AIFM1 (Apoptosis-inducing factor 1, mitochondrial), Homo sapiens [O95831] (entries 1 to 240 of 1204)

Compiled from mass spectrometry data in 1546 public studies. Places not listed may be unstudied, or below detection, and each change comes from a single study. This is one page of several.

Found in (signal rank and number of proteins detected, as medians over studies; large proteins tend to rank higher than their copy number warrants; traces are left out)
Flp-In T-REx 293 cells [no. 70 of 8300 (1 study)]
kidney cortex [no. 54 of 4600 (2 studies, 32 to 75)]
K029A cells [no. 87 of 6600 (1 study)]
kidney [no. 64 of 2700 (10 studies, middle half 56 to 80)]
kidney tubules [no. 97 of 5000 (1 study)]
left ventricle [no. 120 of 5000 (5 studies, 94 to 220)]
right atrium [no. 140 of 5200 (2 studies)]
left atrium [no. 150 of 5300 (1 study)]
kidney tubulointerstitium [no. 170 of 6800 (1 study)]
renal proximal tubular epithelial cells [no. 190 of 7500 (1 study)]
proximal tubular epithelial cells [no. 170 of 6400 (1 study)]
myocardium [no. 120 of 2800 (1 study)]
renal proximal tubular epithelial cells (Homo sapiens with BK polyomavirus) [no. 200 of 7500 (1 study)]
stem cell-derived cardiomyocyte aggregates [no. 150 of 4000 (1 study)]
Huh7 cells (Homo sapiens with SARS coronavirus) [no. 200 of 6500 (1 study)]
A549-hACE2 cells [no. 210 of 6700 (1 study)]
heart left ventricle [no. 140 of 3100 (5 studies, 110 to 200)]
Huh7 cells (Homo sapiens with MERS coronavirus) [no. 210 of 6900 (1 study)]
NCI-H929 cells [no. 240 of 8500 (1 study)]
prostate tumor orthograft (Homo sapiens with Mus musculus) [no. 140 of 3000 (1 study)]
OMM2.3 cells [no. 160 of 3300 (1 study)]
liver spheroids [no. 170 of 3700 (2 studies, 150 to 180)]
A549-hACE2 cells (Homo sapiens with Severe acute respiratory syndrome coronavirus 2) [no. 220 of 6700 (1 study)]
2-cell embryo [no. 220 of 6100 (1 study)]
Hep3B2.1-7 cells [no. 230 of 6600 (1 study)]
hepatocytes [no. 170 of 3500 (7 studies, 120 to 280)]
GSC456 glioblastoma stem cells [no. 240 of 7000 (1 study)]
UPMM3 cells [no. 160 of 3200 (1 study)]
liver [no. 200 of 4700 (21 studies, middle half 170 to 260)]
right ventricle myocardium [no. 150 of 2600 (1 study)]
UPMM2 cells [no. 160 of 3000 (1 study)]
left atrial appendage [no. 140 of 2200 (1 study)]
testis [no. 190 of 3900 (2 studies, 110 to 270)]
UPMD2 cells [no. 170 of 3200 (1 study)]
BT-20 cells [no. 240 of 6000 (2 studies, 230 to 260)]
germinal vesicle oocytes [no. 250 of 6000 (1 study)]
acute myeloid leukemia cells [no. 220 of 4300 (1 study)]
SK-MEL-28 cells [no. 290 of 7000 (2 studies, 230 to 340)]
retinal pigment epithelium [no. 290 of 7100 (1 study)]
KMS-34 cells [no. 240 of 4700 (1 study)]
HCCLM3 cells [no. 270 of 5800 (1 study)]
left ventricle myocardium [no. 190 of 2700 (3 studies, 140 to 330)]
interventricular septum [no. 270 of 5400 (1 study)]
PSN1 cells [no. 350 of 8900 (1 study)]
jejunal enterocytes [no. 290 of 6200 (1 study)]
GP2d cells [no. 300 of 6200 (1 study)]
LS180 cells [no. 400 of 11000 (1 study)]
cancer cell lines [no. 320 of 6900 (2 studies, 260 to 390)]
adrenal gland [no. 310 of 6300 (3 studies, 280 to 550)]
BT12 cells [no. 190 of 2400 (1 study)]
right atrial appendage [no. 250 of 3900 (1 study)]
blastocyst [no. 300 of 5800 (1 study)]
RC-K8 cells [no. 360 of 7800 (1 study)]
MEG-01 cells [no. 350 of 7300 (2 studies, 240 to 450)]
prostate cancer organoids [no. 340 of 7100 (1 study)]
A549 cells (Homo sapiens with Human adenovirus C serotype 5) [no. 310 of 5600 (1 study)]
OVSAHO cells [no. 290 of 5000 (1 study)]
metastatic pancreatic ductal adenocarcinoma tumor [no. 350 of 7000 (1 study)]
A549 cells (Homo sapiens with Simian adenovirus Y25 with Severe acute respiratory syndrome coronavirus 2) [no. 340 of 6400 (1 study)]
hippocampal graft (Homo sapiens with Mus musculus) [no. 370 of 7600 (1 study)]
cultured cancer cells [no. 390 of 8300 (1 study)]
MDA-MB-415 cells [no. 270 of 4000 (1 study)]
KBM-7 cells [no. 370 of 7500 (1 study)]
LNCaP cells [no. 300 of 5000 (8 studies, middle half 190 to 440)]
occipital artery [no. 280 of 4200 (1 study)]
primary hepatocytes [no. 300 of 4900 (3 studies, 170 to 310)]
induced hepatocytes [no. 330 of 5900 (1 study)]
Huh7 cells [no. 360 of 6900 (13 studies, middle half 250 to 750)]
bile duct [no. 300 of 4600 (1 study)]
pheochromocytoma cells [no. 270 of 3600 (1 study)]
pancreatic β-like cell spheroids [no. 220 of 2400 (1 study)]
tumor [no. 360 of 6200 (1 study)]
cultured adipocytes [no. 350 of 6000 (1 study)]
microglia [no. 390 of 7200 (1 study)]
heart [no. 220 of 2400 (6 studies, 130 to 590)]
embryonic stem cells [no. 390 of 7100 (6 studies, 290 to 1200)]
myospheres [no. 230 of 2500 (1 study)]
hepatocyte spheroids [no. 260 of 3200 (3 studies, 180 to 330)]
MKN45 cells [no. 230 of 2400 (1 study)]
SW480 and SW620 cells [no. 280 of 3700 (1 study)]
liver microtissues [no. 170 of 1300 (1 study)]
iPSC-derived cardioids [no. 320 of 4600 (1 study)]
92-1 cells [no. 260 of 2900 (1 study)]
MDA-MB-435 cells [no. 210 of 2000 (1 study)]
cardiac microtissue [no. 270 of 3300 (1 study)]
OV231 cells [no. 400 of 7200 (1 study)]
skin tumor [no. 380 of 6500 (1 study)]
KYSE-270 cells [no. 430 of 8300 (1 study)]
HCC1937 cells [no. 300 of 4100 (1 study)]
HepAD38 cells [no. 320 of 4400 (1 study)]
ovarian tumor [no. 410 of 7300 (3 studies, 270 to 500)]
cultured breast cell line [no. 400 of 6900 (1 study)]
iPSC-derived cardiomyocytes [no. 330 of 4600 (8 studies, middle half 260 to 640)]
bladder cancer cell lines [no. 340 of 4900 (1 study)]
soleus muscle [no. 340 of 4700 (2 studies, 240 to 440)]
liver metastasis [no. 420 of 7000 (1 study)]
pancreatic cancer cells [no. 400 of 6300 (3 studies, 140 to 1500)]
HAP1 cells [no. 420 of 7000 (12 studies, middle half 310 to 610)]
SU-DIPGXIII cells [no. 260 of 2600 (1 study)]
T-REx-293 cells [no. 430 of 7100 (2 studies, 390 to 460)]
NCI-H292 cells [no. 230 of 2000 (1 study)]
UMRC-2 cells [no. 250 of 2400 (1 study)]
RCC4 cells [no. 410 of 6300 (1 study)]
mammary xenograft tumor (Homo sapiens with Mus musculus) [no. 460 of 8100 (1 study)]
oocytes [no. 220 of 1900 (1 study)]
Huh7 cells (Homo sapiens with Severe acute respiratory syndrome coronavirus 2) [no. 390 of 5900 (2 studies, 390 to 400)]
NCI-H23 cells [no. 380 of 5400 (2 studies, 170 to 590)]
H1299 cells [no. 440 of 7300 (3 studies, 240 to 920)]
MCF7 and T47D cells [no. 450 of 7400 (1 study)]
granulosa cells [no. 330 of 4000 (4 studies, 290 to 800)]
AMO-1 cells [no. 330 of 3900 (2 studies, 310 to 350)]
BT-549 cells [no. 400 of 5900 (4 studies, 180 to 720)]
KM12 cells [no. 390 of 5500 (2 studies, 340 to 440)]
N/TERT-1 keratinocytes [no. 440 of 6900 (1 study)]
ovarian carcinoma [no. 360 of 4400 (1 study)]
SK-N-SH cells (Homo sapiens with Severe acute respiratory syndrome coronavirus 2) [no. 370 of 4600 (1 study)]
HK-2 cells (Homo sapiens with Severe acute respiratory syndrome coronavirus 2) [no. 360 of 4300 (1 study)]
TEX cells [no. 450 of 6800 (1 study)]
HEK293T cells [no. 380 of 4900 (49 studies, middle half 250 to 510)]
glioblastoma stem cells [no. 300 of 2900 (2 studies, 130 to 460)]
endometrium [no. 340 of 4000 (1 study)]
SW620 cells [no. 390 of 5000 (6 studies, 270 to 460)]
HEK293 Flp-In cells [no. 510 of 8400 (1 study)]
iPSC-derived microglia [no. 380 of 4800 (4 studies, 190 to 800)]
temporal artery [no. 360 of 4200 (1 study)]
HepaRG cells [no. 260 of 2200 (3 studies, 130 to 290)]
GAMG cells [no. 470 of 7000 (2 studies, 310 to 620)]
A549 cells (Homo sapiens with Influenza A virus) [no. 470 of 7100 (4 studies, 360 to 750)]
OVCAR-3 cells [no. 480 of 7300 (3 studies, 470 to 740)]
AML blasts [no. 430 of 5800 (2 studies, 250 to 610)]
VCaP cells [no. 450 of 6300 (2 studies, 240 to 650)]
THP-1 macrophages (Homo sapiens with Vaccinia virus) [no. 480 of 7200 (1 study)]
22Rv1 cells [no. 400 of 5100 (9 studies, middle half 350 to 720)]
NCI-H1975 cells [no. 420 of 5500 (2 studies, 370 to 480)]
LS1034 cells [no. 510 of 7900 (1 study)]
SW480 cells [no. 460 of 6500 (9 studies, middle half 330 to 680)]
SNU-423 cells [no. 470 of 6600 (1 study)]
T24 cells [no. 440 of 5700 (3 studies, 360 to 720)]
brown adipocytes [no. 320 of 3100 (1 study)]
MNT-1 cells [no. 440 of 5800 (2 studies, 280 to 600)]
urothelial cells [no. 500 of 7500 (1 study)]
SW1710 cells [no. 290 of 2500 (1 study)]
urothelial cells (Homo sapiens with BK polyomavirus) [no. 510 of 7500 (1 study)]
WM239A cells [no. 500 of 7200 (1 study)]
MDA-MB-468 cells [no. 440 of 5600 (5 studies, 320 to 650)]
HMy2.C1R cells [no. 520 of 7700 (1 study)]
CD4+CCR6+ T cells [no. 420 of 5000 (1 study)]
valve interstitial cells [no. 520 of 7600 (1 study)]
SF188 cells [no. 310 of 2800 (1 study)]
peripheral blood leukemia cells [no. 450 of 5600 (3 studies, 440 to 570)]
A549 cells [no. 470 of 6200 (32 studies, middle half 360 to 590)]
urothelial tumor cells [no. 370 of 3700 (1 study)]
MEL202 R625G-DEG cells [no. 540 of 7900 (1 study)]
HEK293T cells (Homo sapiens with Severe acute respiratory syndrome coronavirus 2) [no. 440 of 5200 (1 study)]
iPSC-derived macrophages [no. 410 of 4500 (4 studies, 320 to 430)]
RPMI-8226 cells [no. 420 of 4900 (3 studies, 410 to 450)]
UT-7 cells [no. 470 of 5900 (1 study)]
Flp-In 293 cells [no. 540 of 7700 (1 study)]
K562 cells [no. 470 of 5900 (24 studies, middle half 390 to 700)]
MIA PaCa-2 cells [no. 440 of 5100 (13 studies, middle half 400 to 500)]
Calu-3 cells [no. 530 of 7400 (2 studies, 330 to 730)]
adrenal medulla [no. 300 of 2400 (1 study)]
tubulointerstitium [no. 220 of 1300 (1 study)]
peripheral blood AML blasts [no. 460 of 5500 (1 study)]
Hs 578T cells [no. 470 of 5800 (1 study)]
iPSC-derived cardiac cells [no. 520 of 6800 (1 study)]
colorectal cancer organoids [no. 430 of 4600 (4 studies, 250 to 1100)]
SIG-M5 cells [no. 490 of 5800 (1 study)]
LS174T cells [no. 440 of 4700 (2 studies, 330 to 550)]
skin-derived mast cells [no. 410 of 4100 (1 study)]
T-ALL cells [no. 550 of 7500 (1 study)]
C3A cells [no. 380 of 3400 (1 study)]
CD4+ CAR-T cells [no. 460 of 5100 (1 study)]
SUIT-2.028 cells [no. 270 of 1700 (1 study)]
NCI-H660 cells [no. 630 of 9500 (1 study)]
H441 cells [no. 560 of 7600 (3 studies, 33 to 850)]
PEO1 cells [no. 510 of 6300 (1 study)]
NALM-6 cells [no. 580 of 8100 (1 study)]
vertebra [no. 490 of 5700 (1 study)]
OCI-Ly1 cells [no. 580 of 7900 (1 study)]
cardiac organoids [no. 470 of 5200 (2 studies, 290 to 660)]
NCI-H1568 cells [no. 550 of 7200 (1 study)]
SW1463 cells [no. 610 of 8600 (1 study)]
T2 cells [no. 450 of 4700 (1 study)]
cervical squamous cell carcinoma cells [no. 520 of 6300 (1 study)]
nasal epithelium ALI culture [no. 430 of 4300 (1 study)]
nasal epithelium ALI culture (Homo sapiens with Severe acute respiratory syndrome coronavirus 2) [no. 430 of 4300 (1 study)]
SCaBER cells [no. 490 of 5400 (1 study)]
A549-ACE2 cells [no. 500 of 5700 (3 studies, 400 to 880)]
PC-3 and PC-3M cells [no. 340 of 2600 (1 study)]
SET-2 cells [no. 510 of 5900 (1 study)]
gastric cancer cell lines [no. 580 of 7500 (1 study)]
OPM-2 cells [no. 600 of 8100 (1 study)]
1BR3-hTERT cells [no. 580 of 7400 (1 study)]
small intestine epithelium [no. 200 of 890 (1 study)]
CD34+ hematopoietic stem/progenitor cells [no. 560 of 7000 (1 study)]
HepG2 cells [no. 520 of 5800 (21 studies, middle half 380 to 670)]
OMM2.5 cells [no. 390 of 3400 (1 study)]
tumor-associated macrophages [no. 460 of 4700 (2 studies, 450 to 470)]
osteosarcoma cells [no. 570 of 7100 (1 study)]
HEK293 cells [no. 500 of 5300 (54 studies, middle half 350 to 660)]
A549-ACE2 cells (Homo sapiens with Severe acute respiratory syndrome coronavirus 2) [no. 520 of 5700 (3 studies, 470 to 870)]
iPS cells [no. 400 of 3400 (5 studies, 250 to 1100)]
sensorimotor cortex [no. 390 of 3200 (1 study)]
prostate tumor xenograft [no. 270 of 1500 (1 study)]
U251 cells [no. 510 of 5400 (3 studies, 390 to 530)]
chronic lymphocytic leukemia cells [no. 430 of 3800 (3 studies, 380 to 610)]
circulating osteoprogenitor cells [no. 380 of 2900 (1 study)]
urothelial tumoroids [no. 430 of 3800 (1 study)]
muscle-tendon tissue [no. 380 of 3000 (1 study)]
293T cells (Homo sapiens with Severe acute respiratory syndrome coronavirus 2) [no. 620 of 7600 (1 study)]
KM12SM cells [no. 580 of 6700 (1 study)]
thoracic aorta [no. 580 of 6800 (1 study)]
KURAMOCHI cells [no. 510 of 5100 (1 study)]
peripheral blood mononuclear cells [no. 550 of 5900 (5 studies, 140 to 1000)]
AML cells [no. 540 of 5800 (4 studies, 460 to 790)]
Burkitt lymphoma tumor [no. 500 of 4900 (1 study)]
colon goblet cells [no. 590 of 6800 (1 study)]
A673 cells [no. 550 of 5900 (2 studies, 350 to 750)]
VL-17A cells [no. 560 of 6100 (1 study)]
bone marrow stromal stem cells [no. 440 of 3700 (1 study)]
451Lu cells [no. 450 of 4000 (1 study)]
lymphoblastoid cells [no. 430 of 3600 (2 studies, 390 to 480)]
prostate cancer cells [no. 480 of 4500 (4 studies, 140 to 750)]
enteroids [no. 570 of 6300 (1 study)]
pancreas [no. 430 of 3600 (6 studies, 340 to 1100)]
KM12C cells [no. 590 of 6800 (1 study)]
KM12L4a cells [no. 540 of 5600 (1 study)]
iPSC-derived astrocytes [no. 600 of 6800 (4 studies, 100 to 1000)]
AC16 cells (Homo sapiens with Severe acute respiratory syndrome coronavirus 2) [no. 480 of 4400 (1 study)]
pancreatic neuroendocrine neoplasm [no. 610 of 7000 (1 study)]
jejunal mucosa [no. 590 of 6400 (1 study)]
293T cells [no. 540 of 5400 (2 studies, 470 to 610)]
Panc-1 cells [no. 550 of 5600 (8 studies, middle half 460 to 620)]
naive pluripotent stem cells [no. 490 of 4300 (1 study)]
adipocytes [no. 450 of 3700 (2 studies, 300 to 600)]
glioma stem cells [no. 620 of 7000 (3 studies, 390 to 730)]
OCI-AML2 cells [no. 540 of 5200 (2 studies, 420 to 660)]
esophagus [no. 570 of 5800 (3 studies, 380 to 1200)]
SNU-C5 cells (Homo sapiens with Escherichia coli) [no. 720 of 9100 (1 study)]